# Toxoplasma gondii TGGT1_227620 (Dense granule protein GRA2)

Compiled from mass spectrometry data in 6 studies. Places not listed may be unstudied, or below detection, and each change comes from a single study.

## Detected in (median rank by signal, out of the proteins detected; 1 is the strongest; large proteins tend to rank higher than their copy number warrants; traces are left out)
  cultured cells | rank 32 of 2600 (1 study)
  tachyzoites | rank 140 of 4400 (3 studies, 91 to 1200)

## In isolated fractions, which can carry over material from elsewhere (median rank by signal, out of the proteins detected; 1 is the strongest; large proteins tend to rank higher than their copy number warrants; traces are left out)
  tachyzoites, secreted proteins | rank 27 of 610 (1 study)
  tachyzoites, ectosomes | rank 22 of 230 (1 study)
  tachyzoites, exosomes | rank 46 of 320 (1 study)
  tachyzoites, vesicle-depleted supernatant | rank 74 of 510 (1 study)

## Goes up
  cultured human cells | Toxoplasma gondii infection vs uninfected | quantified only in infected (n=6)
  mitochondria enriched from cultured human cells | Toxoplasma gondii infection vs uninfected | quantified only in infected (n=3)